**Arabidopsis thaliana FAX2 (Protein FATTY ACID EXPORT 2, chloroplastic)**

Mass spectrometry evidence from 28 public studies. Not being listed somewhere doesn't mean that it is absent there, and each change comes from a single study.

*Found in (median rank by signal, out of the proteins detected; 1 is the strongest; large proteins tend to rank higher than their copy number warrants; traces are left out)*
seed | #480 of 7800 (1 study)
mature pollen | #660 of 3700 (1 study)
whole plant | #1400 of 5600 (4 studies, 1100 to 4400)
leaf | #1000 of 3100 (3 studies, 740 to 2000)
seedling | #1800 of 5200 (6 studies, 870 to 4300)
rosette | #1800 of 4600 (2 studies, 1200 to 2400)
dry seed | #1800 of 2800 (1 study)
cell suspension culture | #2300 of 4800 (1 study)
shoot | #2100 of 4100 (4 studies, 1400 to 2400)
root | #3000 of 7100 (4 studies, 1700 to 4000)

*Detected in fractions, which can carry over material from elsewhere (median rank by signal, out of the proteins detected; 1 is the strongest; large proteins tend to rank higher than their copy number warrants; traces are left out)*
seed, polysomes | #600 of 5300 (1 study)
shoot, thylakoids | #520 of 2600 (1 study)
chloroplasts | #730 of 3700 (1 study)
root, plasma membrane | #1200 of 4800 (1 study)

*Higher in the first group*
leaves of 28-day-old Arabidopsis thaliana plants | pNHP2 line vs wild type | 1.5x (n=3)
whole seedlings of Arabidopsis thaliana Col-0 grown 3 days in the dark | 72 h white light vs 0 h (etiolated) | 1.9x (n=3)

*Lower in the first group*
seeds of Arabidopsis thaliana accession Cvi-0 vs seeds of Arabidopsis thaliana accession Col-0 | Cvi-0 vs Col-0, freshly harvested seeds, monosomal fraction | quantified only in Col FH mono (n=3)